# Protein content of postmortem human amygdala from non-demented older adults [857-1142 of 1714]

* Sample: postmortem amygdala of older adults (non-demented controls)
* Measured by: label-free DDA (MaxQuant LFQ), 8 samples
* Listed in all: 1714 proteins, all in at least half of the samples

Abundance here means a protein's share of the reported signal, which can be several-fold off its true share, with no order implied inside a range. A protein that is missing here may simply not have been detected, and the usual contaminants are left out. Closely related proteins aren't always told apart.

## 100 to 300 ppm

| Gene | Accession | Description |
| --- | --- | --- |
| AAK1 | Q2M2I8 | AP2-associated protein kinase 1 |
| ABLIM1 | O14639 | Actin-binding LIM protein 1 |
| ABR | Q12979 | Active breakpoint cluster region-related protein |
| ACADM | P11310 | Medium-chain specific acyl-CoA dehydrogenase, mitochondrial |
| ACADVL | P49748 | Very long-chain specific acyl-CoA dehydrogenase, mitochondrial |
| ACO1 | P21399 | Cytoplasmic aconitate hydratase |
| ACOT9 | Q9Y305 | Acyl-coenzyme A thioesterase 9, mitochondrial |
| ACSL6 | Q9UKU0 | Long-chain-fatty-acid--CoA ligase 6 |
| ADSS2 | P30520 | Adenylosuccinate synthetase isozyme 2 |
| AGAP3 | Q96P47 | Arf-GAP with GTPase, ANK repeat and PH domain-containing protein 3 |
| AGL | P35573 | Glycogen debranching enzyme |
| AIFM1 | O95831 | Apoptosis-inducing factor 1, mitochondrial |
| ANK3 | Q12955 | Ankyrin-3 |
| ANXA1 | P04083 | Annexin A1 |
| ANXA11 | P50995 | Annexin A11 |
| AP1G1 | O43747 | AP-1 complex subunit gamma-1 |
| AP3B2 | Q13367 | AP-3 complex subunit beta-2 |
| AP3D1 | O14617 | AP-3 complex subunit delta-1 |
| AP3M2 | P53677 | AP-3 complex subunit mu-2 |
| APEH | P13798 | Acylamino-acid-releasing enzyme |
| APOA1 | P02647 | Apolipoprotein A-I |
| APP | P05067 | Amyloid-beta precursor protein |
| APPL1 | Q9UKG1 | DCC-interacting protein 13-alpha |
| ARHGEF2 | Q92974 | Rho guanine nucleotide exchange factor 2 |
| ARL8A | Q96BM9 | ADP-ribosylation factor-like protein 8A |
| ARL8B | Q9NVJ2 | ADP-ribosylation factor-like protein 8B |
| ATP1A1 | P05023 | Sodium/potassium-transporting ATPase subunit alpha-1 |
| ATP2B2 | Q01814 | Plasma membrane calcium-transporting ATPase 2 |
| ATP5MJ | P56378 | ATP synthase F(0) complex subunit j, mitochondrial |
| AUH | Q13825 | Methylglutaconyl-CoA hydratase, mitochondrial |
| BANF1 | O75531 | Barrier-to-autointegration factor |
| BRK1 | Q8WUW1 | Protein BRICK1 |
| C12orf57 | Q99622 | Protein C10 |
| C1QBP | Q07021 | Complement component 1 Q subcomponent-binding protein, mitochondrial |
| CADM4 | Q8NFZ8 | Cell adhesion molecule 4 |
| CALB2 | P22676 | Calretinin |
| CAMK1 | Q14012 | Calcium/calmodulin-dependent protein kinase type 1 |
| CAMKK1 | Q8N5S9 | Calcium/calmodulin-dependent protein kinase kinase 1 |
| CAT | P04040 | Catalase |
| CCDC6 | Q16204 | Coiled-coil domain-containing protein 6 |
| CDC42 | P60953 | Cell division control protein 42 homolog |
| CDH2 | P19022 | Cadherin-2 |
| CHGB | P05060 | Secretogranin-1 |
| CHL1 | O00533 | Neural cell adhesion molecule L1-like protein |
| CHMP5 | Q9NZZ3 | Charged multivesicular body protein 5 |
| CNN3 | Q15417 | Calponin-3 |
| COPS5 | Q92905 | COP9 signalosome complex subunit 5 |
| COPS6 | Q7L5N1 | COP9 signalosome complex subunit 6 |
| COPS8 | Q99627 | COP9 signalosome complex subunit 8 |
| CORO1B | Q9BR76 | Coronin-1B |
| COTL1 | Q14019 | Coactosin-like protein |
| COX7A2L | O14548 | Cytochrome c oxidase subunit 7A2-like, mitochondrial |
| CPNE3 | O75131 | Copine-3 |
| CPNE5 | Q9HCH3 | Copine-5 |
| CRK | P46108 | Adapter molecule crk |
| CRKL | P46109 | Crk-like protein |
| CSNK2B | P67870 | Casein kinase II subunit beta |
| CTNND2 | Q9UQB3 | Catenin delta-2 |
| CUL3 | Q13618 | Cullin-3 |
| CYRIA | Q9H0Q0 | CYFIP-related Rac1 interactor A |
| DKK3 | Q9UBP4 | Dickkopf-related protein 3 |
| DLG3 | Q92796 | Disks large homolog 3 |
| DNAJB4 | Q9UDY4 | DnaJ homolog subfamily B member 4 |
| DYNC1I2 | Q13409 | Cytoplasmic dynein 1 intermediate chain 2 |
| DYNLL1 | P63167 | Dynein light chain 1, cytoplasmic |
| EEF1E1 | O43324 | Eukaryotic translation elongation factor 1 epsilon-1 |
| EFHD2 | Q96C19 | EF-hand domain-containing protein D2 |
| EHD1 | Q9H4M9 | EH domain-containing protein 1 |
| EIF4B | P23588 | Eukaryotic translation initiation factor 4B |
| EIF4E | P06730 | Eukaryotic translation initiation factor 4E |
| EIF5 | P55010 | Eukaryotic translation initiation factor 5 |
| EPDR1 | Q9UM22 | Mammalian ependymin-related protein 1 |
| EPRS1 | P07814 | Bifunctional glutamate/proline--tRNA ligase |
| ERH | P84090 | Enhancer of rudimentary homolog |
| ERLIN2 | O94905 | Erlin-2 |
| ERP44 | Q9BS26 | Endoplasmic reticulum resident protein 44 |
| FAH | P16930 | Fumarylacetoacetase |
| FARP1 | Q9Y4F1 | FERM, ARHGEF and pleckstrin domain-containing protein 1 |
| FECH | P22830 | Ferrochelatase, mitochondrial |
| FERMT2 | Q96AC1 | Fermitin family homolog 2 |
| FGG | P02679 | Fibrinogen gamma chain |
| FHL1 | Q13642 | Four and a half LIM domains protein 1 |
| FKBP2 | P26885 | Peptidyl-prolyl cis-trans isomerase FKBP2 |
| FKBP4 | Q02790 | Peptidyl-prolyl cis-trans isomerase FKBP4 |
| FLOT2 | Q14254 | Flotillin-2 |
| FSD1 | Q9BTV5 | Fibronectin type III and SPRY domain-containing protein 1 |
| G3BP2 | Q9UN86 | Ras GTPase-activating protein-binding protein 2 |
| G6PD | P11413 | Glucose-6-phosphate 1-dehydrogenase |
| GAD2 | Q05329 | Glutamate decarboxylase 2 |
| GATM | P50440 | Glycine amidinotransferase, mitochondrial |
| GCSH | P23434 | Glycine cleavage system H protein, mitochondrial |
| GGCT | O75223 | Gamma-glutamylcyclotransferase |
| GNA11 | P29992 | Guanine nucleotide-binding protein subunit alpha-11 |
| GNAS | P63092 | Guanine nucleotide-binding protein G(s) subunit alpha isoforms short |
| GNB5 | O14775 | Guanine nucleotide-binding protein subunit beta-5 |
| GNG10/DNAJC25 | P50151 | Guanine nucleotide-binding protein G(I)/G(S)/G(O) subunit gamma-10 |
| GNG3 | P63215 | Guanine nucleotide-binding protein G(I)/G(S)/G(O) subunit gamma-3 |
| GPHN | Q9NQX3 | Gephyrin |
| GRB2 | P62993 | Growth factor receptor-bound protein 2 |
| GSK3A | P49840 | Glycogen synthase kinase-3 alpha |
| GSTT2B/GSTT2 | P0CG30 | Glutathione S-transferase theta-2B |
| HACD3 | Q9P035 | Very-long-chain (3R)-3-hydroxyacyl-CoA dehydratase 3 |
| HDHD3 | Q9BSH5 | Haloacid dehalogenase-like hydrolase domain-containing protein 3 |
| HEBP1 | Q9NRV9 | Heme-binding protein 1 |
| HGS | O14964 | Hepatocyte growth factor-regulated tyrosine kinase substrate |
| HMOX2 | P30519 | Heme oxygenase 2 |
| HNRNPH2 | P55795 | Heterogeneous nuclear ribonucleoprotein H2 |
| HNRNPH3 | P31942 | Heterogeneous nuclear ribonucleoprotein H3 |
| HNRNPM | P52272 | Heterogeneous nuclear ribonucleoprotein M |
| HNRNPR | O43390 | Heterogeneous nuclear ribonucleoprotein R |
| HOMER1 | Q86YM7 | Homer protein homolog 1 |
| HP | P00738 | Haptoglobin |
| HPCAL1 | P37235 | Hippocalcin-like protein 1 |
| HSD17B12 | Q53GQ0 | Very-long-chain 3-oxoacyl-CoA reductase |
| HSD17B4 | P51659 | Peroxisomal multifunctional enzyme type 2 |
| HSPA13 | P48723 | Heat shock 70 kDa protein 13 |
| HYOU1 | Q9Y4L1 | Hypoxia up-regulated protein 1 |
| IAH1 | Q2TAA2 | Isoamyl acetate-hydrolyzing esterase 1 homolog |
| ILF2 | Q12905 | Interleukin enhancer-binding factor 2 |
| IQSEC1 | Q6DN90 | IQ motif and SEC7 domain-containing protein 1 |
| IVD | P26440 | Isovaleryl-CoA dehydrogenase, mitochondrial |
| KCTD12 | Q96CX2 | BTB/POZ domain-containing protein KCTD12 |
| KIF1A | Q12756 | Kinesin-like protein KIF1A |
| KIF5C | O60282 | Kinesin heavy chain isoform 5C |
| KYAT3 | Q6YP21 | Kynurenine--oxoglutarate transaminase 3 |
| LAMB2 | P55268 | Laminin subunit beta-2 |
| LARP1 | Q6PKG0 | La-related protein 1 |
| LETM1 | O95202 | Mitochondrial proton/calcium exchanger protein |
| LGALS3 | P17931 | Galectin-3 |
| LGALSL | Q3ZCW2 | Galectin-related protein |
| LLGL1 | Q15334 | Lethal(2) giant larvae protein homolog 1 |
| LONP1 | P36776 | Lon protease homolog, mitochondrial |
| LRPPRC | P42704 | Leucine-rich PPR motif-containing protein, mitochondrial |
| LRRC47 | Q8N1G4 | Leucine-rich repeat-containing protein 47 |
| LTA4H | P09960 | Leukotriene A-4 hydrolase |
| LZTFL1 | Q9NQ48 | Leucine zipper transcription factor-like protein 1 |
| MAP2K4 | P45985 | Dual specificity mitogen-activated protein kinase kinase 4 |
| MAT2B | Q9NZL9 | Methionine adenosyltransferase 2 subunit beta |
| MBLAC2 | Q68D91 | Acyl-coenzyme A thioesterase MBLAC2 |
| MCTS1 | Q9ULC4 | Malignant T-cell-amplified sequence 1 |
| ME2 | P23368 | NAD-dependent malic enzyme, mitochondrial |
| MGLL | Q99685 | Monoglyceride lipase |
| MLF2 | Q15773 | Myeloid leukemia factor 2 |
| MPC2 | O95563 | Mitochondrial pyruvate carrier 2 |
| MTCH1 | Q9NZJ7 | Mitochondrial carrier homolog 1 |
| NANS | Q9NR45 | N-acetylneuraminate-9-phosphate synthase |
| NAXD | Q8IW45 | ATP-dependent (S)-NAD(P)H-hydrate dehydratase |
| NCEH1 | Q6PIU2 | Neutral cholesterol ester hydrolase 1 |
| NDRG2 | Q9UN36 | Protein NDRG2 |
| NDUFA7 | O95182 | NADH dehydrogenase [ubiquinone] 1 alpha subcomplex subunit 7 |
| NDUFA9 | Q16795 | NADH dehydrogenase [ubiquinone] 1 alpha subcomplex subunit 9, mitochondrial |
| NDUFB8 | O95169 | NADH dehydrogenase [ubiquinone] 1 beta subcomplex subunit 8, mitochondrial |
| NDUFS4 | O43181 | NADH dehydrogenase [ubiquinone] iron-sulfur protein 4, mitochondrial |
| NEBL | O76041 | Nebulette |
| NFS1 | Q9Y697 | Cysteine desulfurase |
| NIF3L1 | Q9GZT8 | NIF3-like protein 1 |
| NIPSNAP3B | Q9BS92 | Protein NipSnap homolog 3B |
| NIT1 | Q86X76 | Deaminated glutathione amidase |
| NPY | P01303 | Pro-neuropeptide Y |
| NUDC | Q9Y266 | Nuclear migration protein nudC |
| NUDT3 | O95989 | Diphosphoinositol polyphosphate phosphohydrolase 1 |
| OCIAD1 | Q9NX40 | OCIA domain-containing protein 1 |
| OGA | O60502 | Protein O-GlcNAcase |
| OGDHL | Q9ULD0 | 2-oxoglutarate dehydrogenase-like, mitochondrial |
| OSBPL1A | Q9BXW6 | Oxysterol-binding protein-related protein 1 |
| PABPC1 | P11940 | Polyadenylate-binding protein 1 |
| PACS1 | Q6VY07 | Phosphofurin acidic cluster sorting protein 1 |
| PACSIN2 | Q9UNF0 | Protein kinase C and casein kinase substrate in neurons protein 2 |
| PAK2 | Q13177 | Serine/threonine-protein kinase PAK 2 |
| PAK3 | O75914 | Serine/threonine-protein kinase PAK 3 |
| PCCA | P05165 | Propionyl-CoA carboxylase alpha chain, mitochondrial |
| PCCB | P05166 | Propionyl-CoA carboxylase beta chain, mitochondrial |
| PCDH1 | Q08174 | Protocadherin-1 |
| PCP4 | P48539 | Calmodulin regulator protein PCP4 |
| PCYOX1 | Q9UHG3 | Prenylcysteine oxidase 1 |
| PCYT2 | Q99447 | Ethanolamine-phosphate cytidylyltransferase |
| PDE2A | O00408 | cGMP-dependent 3',5'-cyclic phosphodiesterase |
| PFDN1 | O60925 | Prefoldin subunit 1 |
| PFDN5 | Q99471 | Prefoldin subunit 5 |
| PFDN6 | O15212 | Prefoldin subunit 6 |
| PGP | A6NDG6 | Glycerol-3-phosphate phosphatase |
| PIP5K1C | O60331 | Phosphatidylinositol 4-phosphate 5-kinase type-1 gamma |
| PLCD1 | P51178 | 1-phosphatidylinositol 4,5-bisphosphate phosphodiesterase delta-1 |
| PNP | P00491 | Purine nucleoside phosphorylase |
| PNPO | Q9NVS9 | Pyridoxine-5'-phosphate oxidase |
| POR | P16435 | NADPH--cytochrome P450 reductase |
| PPFIA2 | O75334 | Liprin-alpha-2 |
| PPIL1 | Q9Y3C6 | Peptidyl-prolyl cis-trans isomerase-like 1 |
| PPP2R2A | P63151 | Serine/threonine-protein phosphatase 2A 55 kDa regulatory subunit B alpha isoform |
| PPP2R5D | Q14738 | Serine/threonine-protein phosphatase 2A 56 kDa regulatory subunit delta isoform |
| PPP6C | O00743 | Serine/threonine-protein phosphatase 6 catalytic subunit |
| PRAF2 | O60831 | PRA1 family protein 2 |
| PREP | P48147 | Prolyl endopeptidase |
| PRKAR1B | P31321 | cAMP-dependent protein kinase type I-beta regulatory subunit |
| PRPS1 | P60891 | Ribose-phosphate pyrophosphokinase 1 |
| PRPSAP2 | O60256 | Phosphoribosyl pyrophosphate synthase-associated protein 2 |
| PSMB6 | P28072 | Proteasome subunit beta type-6 |
| PSMC2 | P35998 | 26S proteasome regulatory subunit 7 |
| PSMC4 | P43686 | 26S proteasome regulatory subunit 6B |
| PSMC5 | P62195 | 26S proteasome regulatory subunit 8 |
| PSMD12 | O00232 | 26S proteasome non-ATPase regulatory subunit 12 |
| PSMD13 | Q9UNM6 | 26S proteasome non-ATPase regulatory subunit 13 |
| PSMD14 | O00487 | 26S proteasome non-ATPase regulatory subunit 14 |
| PSMD6 | Q15008 | 26S proteasome non-ATPase regulatory subunit 6 |
| PSMD7 | P51665 | 26S proteasome non-ATPase regulatory subunit 7 |
| PSMD8 | P48556 | 26S proteasome non-ATPase regulatory subunit 8 |
| PSME1 | Q06323 | Proteasome activator complex subunit 1 |
| PSME2 | Q9UL46 | Proteasome activator complex subunit 2 |
| PTGES2 | Q9H7Z7 | Prostaglandin E synthase 2 |
| PTGES3 | Q15185 | Prostaglandin E synthase 3 |
| PTK2B | Q14289 | Protein-tyrosine kinase 2-beta |
| PTMS | P20962 | Parathymosin |
| PTPN11 | Q06124 | Tyrosine-protein phosphatase non-receptor type 11 |
| PTPRS | Q13332 | Receptor-type tyrosine-protein phosphatase S |
| QKI | Q96PU8 | KH domain-containing RNA-binding protein QKI |
| RAB27B | O00194 | Ras-related protein Rab-27B |
| RAB6A | P20340 | Ras-related protein Rab-6A |
| RABL6 | Q3YEC7 | Rab-like protein 6 |
| RALA | P11233 | Ras-related protein Ral-A |
| RBP1 | P09455 | Retinol-binding protein 1 |
| RDX | P35241 | Radixin |
| RELCH | Q9P260 | RAB11-binding protein RELCH |
| RGS7 | P49802 | Regulator of G-protein signaling 7 |
| RHEB | Q15382 | GTP-binding protein Rheb |
| RHOB | P62745 | Rho-related GTP-binding protein RhoB |
| ROGDI | Q9GZN7 | Protein rogdi homolog |
| RPA3 | P35244 | Replication protein A 14 kDa subunit |
| RPL11 | P62913 | Large ribosomal subunit protein uL5 |
| RPL12 | P30050 | Large ribosomal subunit protein uL11 |
| RPS2 | P15880 | Small ribosomal subunit protein uS5 |
| RPS21 | P63220 | Small ribosomal subunit protein eS21 |
| RSU1 | Q15404 | Ras suppressor protein 1 |
| RTRAF | Q9Y224 | RNA transcription, translation and transport factor protein |
| RUVBL1 | Q9Y265 | RuvB-like 1 |
| SCAMP1 | O15126 | Secretory carrier-associated membrane protein 1 |
| SDCBP | O00560 | Syntenin-1 |
| SEC22B | O75396 | Vesicle-trafficking protein SEC22b |
| SEPTIN4 | O43236 | Septin-4 |
| SET/SETSIP | Q01105 | Protein SET |
| SGTA | O43765 | Small glutamine-rich tetratricopeptide repeat-containing protein alpha |
| SH3BGRL2 | Q9UJC5 | SH3 domain-binding glutamic acid-rich-like protein 2 |
| SH3GL1 | Q99961 | Endophilin-A2 |
| SH3GLB1 | Q9Y371 | Endophilin-B1 |
| SLC6A1 | P30531 | Sodium- and chloride-dependent GABA transporter 1 |
| SND1 | Q7KZF4 | Staphylococcal nuclease domain-containing protein 1 |
| SNTA1 | Q13424 | Alpha-1-syntrophin |
| SNX3 | O60493 | Sorting nexin-3 |
| SNX6 | Q9UNH7 | Sorting nexin-6 |
| SORD | Q00796 | Sorbitol dehydrogenase |
| SRCIN1 | Q9C0H9 | SRC kinase signaling inhibitor 1 |
| SRM | P19623 | Spermidine synthase |
| SSB | P05455 | Lupus La protein |
| STAM | Q92783 | Signal transducing adapter molecule 1 |
| SUGT1 | Q9Y2Z0 | Protein SGT1 homolog |
| SV2B | Q7L1I2 | Synaptic vesicle glycoprotein 2B |
| SYNCRIP | O60506 | Heterogeneous nuclear ribonucleoprotein Q |
| SYNGAP1 | Q96PV0 | Ras/Rap GTPase-activating protein SynGAP |
| SYT7 | O43581 | Synaptotagmin-7 |
| TBC1D24 | Q9ULP9 | TBC1 domain family member 24 |
| TFG | Q92734 | Protein TFG |
| TIMM8A | O60220 | Mitochondrial import inner membrane translocase subunit Tim8 A |
| TIMM9 | Q9Y5J7 | Mitochondrial import inner membrane translocase subunit Tim9 |
| TLN1 | Q9Y490 | Talin-1 |
| TPRG1L | Q5T0D9 | Tumor protein p63-regulated gene 1-like protein |
| TRAP1 | Q12931 | Heat shock protein 75 kDa, mitochondrial |
| TST | Q16762 | Thiosulfate sulfurtransferase |
| TWF2 | Q6IBS0 | Twinfilin-2 |
| TXNDC17 | Q9BRA2 | Thioredoxin domain-containing protein 17 |
| TXNRD1 | Q16881 | Thioredoxin reductase 1, cytoplasmic |
| UBA5 | Q9GZZ9 | Ubiquitin-like modifier-activating enzyme 5 |
| UBE2O | Q9C0C9 | (E3-independent) E2 ubiquitin-conjugating enzyme |
| UBE2V1 | Q13404 | Ubiquitin-conjugating enzyme E2 variant 1 |
| UBQLN2 | Q9UHD9 | Ubiquilin-2 |
| UBXN6 | Q9BZV1 | UBX domain-containing protein 6 |
| UQCRQ | O14949 | Cytochrome b-c1 complex subunit 8 |
| USP7 | Q93009 | Ubiquitin carboxyl-terminal hydrolase 7 |
| VCL | P18206 | Vinculin |
| VPS26A | O75436 | Vacuolar protein sorting-associated protein 26A |
| WDR37 | Q9Y2I8 | WD repeat-containing protein 37 |
| WDR47 | O94967 | WD repeat-containing protein 47 |
| WDR7 | Q9Y4E6 | WD repeat-containing protein 7 |
| XPNPEP1 | Q9NQW7 | Xaa-Pro aminopeptidase 1 |
| XPO1 | O14980 | Exportin-1 |
| XRCC5 | P13010 | X-ray repair cross-complementing protein 5 |
| XRCC6 | P12956 | X-ray repair cross-complementing protein 6 |
| YARS1 | P54577 | Tyrosine--tRNA ligase, cytoplasmic |